Title: Proteins released by human U937 cells after 7 h of TNF plus Smac mimetic compared with untreated cells

U937 is a human myeloid (histiocytic lymphoma) cell line. Here the culture supernatant was collected to see which proteins cells release as they die. Adding a Smac mimetic, which removes inhibitor-of-apoptosis proteins, lets TNF drive caspase-8-dependent apoptosis. Untreated cells cultured for the same 7 h serve as the reference.

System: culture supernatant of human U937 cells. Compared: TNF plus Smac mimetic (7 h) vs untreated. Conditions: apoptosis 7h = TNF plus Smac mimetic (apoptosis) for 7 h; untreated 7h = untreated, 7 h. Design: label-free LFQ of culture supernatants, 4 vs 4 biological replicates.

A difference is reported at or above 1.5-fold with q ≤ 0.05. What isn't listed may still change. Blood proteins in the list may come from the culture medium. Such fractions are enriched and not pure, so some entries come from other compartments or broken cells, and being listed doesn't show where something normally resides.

Of 1979 proteins tested, 16 were higher and 2 lower in “apoptosis 7h” than in “untreated 7h”.

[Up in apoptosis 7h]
FBL (rRNA 2'-O-methyltransferase fibrillarin): 6x; MACF1 (Microtubule-actin cross-linking factor 1, isoforms 1/2/3/4/5): 5.9x; H2AZ1/H2AZ2 (Histone H2A.Z): 5.6x; TOP2B (DNA topoisomerase 2-beta): 5.1x; H4C1 (Histone H4): 4.5x; SMU1 (WD40 repeat-containing protein SMU1): 4.1x; ESYT1 (Extended synaptotagmin-1): 3.9x; SMARCA5 (SWI/SNF-related matrix-associated actin-dependent regulator of chromatin subfamily A member 5): 3x; CCAR2 (Cell cycle and apoptosis regulator protein 2): 2.8x; MTA2 (Metastasis-associated protein MTA2): 2.7x; CHD4 (Chromodomain-helicase-DNA-binding protein 4): 2.6x; SNRNP200 (U5 small nuclear ribonucleoprotein 200 kDa helicase): 2.6x; AHNAK (Neuroblast differentiation-associated protein AHNAK): 2.6x; H1-3 (Histone H1.3): 2.4x.

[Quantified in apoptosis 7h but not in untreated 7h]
EMG1 (Ribosomal RNA small subunit methyltransferase NEP1): 4/4 replicates; WDR36 (WD repeat-containing protein 36): 4/4 replicates.

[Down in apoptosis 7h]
PRKCD (Protein kinase C delta type): 2.5x; ATP5F1A (ATP synthase F(1) complex subunit alpha, mitochondrial): 2.4x.

Several of the proteins that rise are nuclear or chromatin-bound, including histones H2A.Z and H4, topoisomerase 2-beta, CHD4, MTA2 and SMARCA5, which fits the release of nucleosomes and nuclear material from apoptotic cells. Protein kinase C delta, a known caspase substrate, is lower. TNF given alone for 7 h produces much of the same shift, so part of this change is not specific to the Smac mimetic combination.